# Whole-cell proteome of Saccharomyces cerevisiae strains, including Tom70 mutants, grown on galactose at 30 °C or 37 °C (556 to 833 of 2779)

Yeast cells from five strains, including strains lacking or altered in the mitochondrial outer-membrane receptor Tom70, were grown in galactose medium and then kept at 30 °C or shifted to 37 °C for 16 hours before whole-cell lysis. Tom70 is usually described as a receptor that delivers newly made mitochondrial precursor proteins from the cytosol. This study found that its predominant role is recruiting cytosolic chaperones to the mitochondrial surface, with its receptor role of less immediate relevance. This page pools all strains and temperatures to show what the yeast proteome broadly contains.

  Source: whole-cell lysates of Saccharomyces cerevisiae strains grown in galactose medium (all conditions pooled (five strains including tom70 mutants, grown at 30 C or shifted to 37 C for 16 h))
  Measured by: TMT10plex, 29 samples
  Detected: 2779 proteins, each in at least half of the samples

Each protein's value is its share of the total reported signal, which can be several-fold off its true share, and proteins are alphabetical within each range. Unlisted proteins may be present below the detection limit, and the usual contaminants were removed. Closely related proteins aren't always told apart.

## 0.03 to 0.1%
  ABP140 [Q08641]
  ADE4 [P04046]
  ADH6 [Q04894]
  AIM17 [P23180]
  AIM41 [Q12032]
  AIM45 [Q12480]
  AMD1 [P15274]
  ARC40 [P38328]
  ARG3 [P05150]
  ARG8 [P18544]
  ARO7 [P32178]
  ARX1 [Q03862]
  ATP4 [P05626]
  AYR1 [P40471]
  BAT2 [P47176]
  BDF1 [P35817]
  BNA1 [P47096]
  BRO1 [P48582]
  CAP1 [P28495]
  CAR1 [P00812]
  CAR2 [P07991]
  CBP3 [P21560]
  CBR1 [P38626]
  CCC1 [P47818]
  CCS1 [P40202]
  CCT6 [P39079]
  CDC10 [P25342]
  CDC28 [P00546]
  CDC39 [P25655]
  CDS1 [P38221]
  CHO2 [P05374]
  CIC1 [P38779]
  CIR1 [P42940]
  CIT2 [P08679]
  CKI1 [P20485]
  CLC1 [P17891]
  CMK1 [P27466]
  CPR3 [P25719]
  CRP1 [P38845]
  CTR9 [P89105]
  CTT1 [P06115]
  CYC1 [P00044]
  CYT1 [P07143]
  DCS1 [Q06151]
  DCS2 [Q12123]
  DPL1 [Q05567]
  DST1 [P07273]
  DUT1 [P33317]
  EBP2 [P36049]
  ECM33 [P38248]
  EGD2 [P38879]
  EMG1 [Q06287]
  EMW1 [P42842]
  ENT3 [P47160]
  ERG11 [P10614]
  ERG26 [P53199]
  ERG27 [Q12452]
  ERG4 [P25340]
  ERG5 [P54781]
  ERG8 [P24521]
  ERO1 [Q03103]
  ESS1 [P22696]
  FPR3 [P38911]
  FRA1 [Q07825]
  FSH1 [P38777]
  FUR1 [P18562]
  GAL80 [P04387]
  GCN20 [P43535]
  GCS1 [P35197]
  GDB1 [Q06625]
  GDH3 [P39708]
  GGC1 [P38988]
  GLC3 [P32775]
  GLC7 [P32598]
  GLO3 [P38682]
  GSF2 [Q04697]
  GSY2 [P27472]
  GTT1 [P40582]
  HCR1 [Q05775]
  HFD1 [Q04458]
  HMG1 [P12683]
  HMO1 [Q03973]
  HOG1 [P32485]
  HRP1 [Q99383]
  HSP10 [P38910]
  HYR1 [P40581]
  ICL1 [P28240]
  IDI1 [P15496]
  IKI3 [Q06706]
  ILV6 [P25605]
  IML2 [P47031]
  KAP95 [Q06142]
  KRE33 [P53914]
  LAP2 [Q10740]
  LHS1 [P36016]
  LIA1 [P47120]
  LSB3 [P43603]
  LYS1 [P38998]
  MAE1 [P36013]
  MAK21 [Q12176]
  MAM33 [P40513]
  MAP1 [Q01662]
  MAS1 [P10507]
  MAS2 [P11914]
  MET22 [P32179]
  MIC19 [P43594]
  MIC60 [P36112]
  MMF1 [P40185]
  MNN2 [P38069]
  MNP1 [P53163]
  MPM1 [P40364]
  MRI1 [Q06489]
  MRPL3 [P36516]
  MRT4 [P33201]
  MSC7 [P38694]
  MSS116 [P15424]
  MSS51 [P32335]
  MVD1 [P32377]
  MYO2 [P19524]
  MYO5 [Q04439]
  NAP1 [P25293]
  NHP2 [P32495]
  NIC96 [P34077]
  NIF3 [P53081]
  NMA111 [P53920]
  NNR2 [P36059]
  NOG2 [P53742]
  NOP12 [Q08208]
  NOP7 [P53261]
  NUG1 [P40010]
  NUM1 [Q00402]
  NUP145 [P49687]
  NUP159 [P40477]
  NUP57 [P48837]
  OAC1 [P32332]
  ODC1 [Q03028]
  ODC2 [Q99297]
  OSH7 [P38755]
  PAM16 [P42949]
  PAN5 [P38787]
  PCM1 [P38628]
  PCS60 [P38137]
  PDH1 [Q12428]
  PDR5 [P33302]
  PDX1 [P16451]
  PHB1 [P40961]
  PHB2 [P50085]
  PHO13 [P19881]
  PNC1 [P53184]
  PRE1 [P22141]
  PRE10 [P21242]
  PRE5 [P40302]
  PRE6 [P40303]
  PRE7 [P23724]
  PRE8 [P23639]
  PRS1 [P32895]
  PRS3 [P38689]
  PRS5 [Q12265]
  PRX1 [P34227]
  PSG1 [P36081]
  PST2 [Q12335]
  PUB1 [P32588]
  PUF3 [Q07807]
  PUP2 [P32379]
  PUS1 [Q12211]
  PWP1 [P21304]
  PYC2 [P32327]
  QRI1 [P43123]
  RAP1 [P11938]
  RBG1 [P39729]
  RCK2 [P38623]
  RDL1 [Q12305]
  REB1 [P21538]
  REE1 [P40893]
  RET2 [P43621]
  RFS1 [P38234]
  RHO3 [Q00245]
  RIP1 [P08067]
  RNQ1 [P25367]
  RNR1 [P21524]
  RPC40 [P07703]
  RPL28 [P02406]
  RPL33A [P05744]
  RPL37B [P51402]
  RPL6A [Q02326]
  RPN12 [P32496]
  RPN3 [P40016]
  RPN5 [Q12250]
  RPN7 [Q06103]
  RPN8 [Q08723]
  RPS0A [P32905]
  RPS10B [P46784]
  RPS15 [Q01855]
  RPS1A [P33442]
  RPS26B [P39939]
  RPS7A [P26786]
  RPT2 [P40327]
  RPT3 [P33298]
  RPT4 [P53549]
  RRB1 [Q04225]
  RRP12 [Q12754]
  RRP3 [P38712]
  RSM23 [Q01163]
  RTF1 [P53064]
  RTG2 [P32608]
  RTN2 [Q12443]
  RTS1 [P38903]
  RVS167 [P39743]
  SAR1 [P20606]
  SCW4 [P53334]
  SEC17 [P32602]
  SEC63 [P14906]
  SEC7 [P11075]
  SEG1 [Q04279]
  SEH1 [P53011]
  SFB3 [P38810]
  SFM1 [Q12314]
  SHS1 [Q07657]
  SLA1 [P32790]
  SLC1 [P33333]
  SNF1 [P06782]
  SNU13 [P39990]
  SOL3 [P38858]
  SPA2 [P23201]
  SPE3 [Q12074]
  SPN1 [Q06505]
  SRM1 [P21827]
  SRP1 [Q02821]
  SRP54 [P20424]
  SRP68 [P38687]
  SSS1 [P35179]
  STE24 [P47154]
  STT3 [P39007]
  SUI1 [P32911]
  SXM1 [Q04175]
  TAF14 [P35189]
  TED1 [P40533]
  THR1 [P17423]
  TIM9 [O74700]
  TOM40 [P23644]
  TPM2 [P40414]
  TRM1 [P15565]
  TRX1 [P22217]
  TUB1 [P09733]
  TWF1 [P53250]
  UBP3 [Q01477]
  UBP6 [P43593]
  URA6 [P15700]
  URA8 [P38627]
  UTH1 [P36135]
  UTP22 [P53254]
  VAC8 [P39968]
  VIP1 [Q06685]
  VTC4 [P47075]
  WBP1 [P33767]
  XPT1 [P47165]
  YAR1 [P46683]
  YBR053C [P38235]
  YBR056W [P38081]
  YCK2 [P23292]
  YER156C [P40093]
  YET1 [P35723]
  YGP1 [P38616]
  YHM2 [Q04013]
  YKR018C [P36114]
  YLR179C [Q06252]
  YLR257W [Q06146]
  YME1 [P32795]
  YME2 [P32843]
  YML6 [P51998]
  YMR027W [Q04371]
  YMR315W [Q04869]
  YNK1 [P36010]
  YPR148C [Q06523]
  YPT7 [P32939]
  YRA1 [Q12159]
  YSA1 [Q01976]
  ZPR1 [P53303]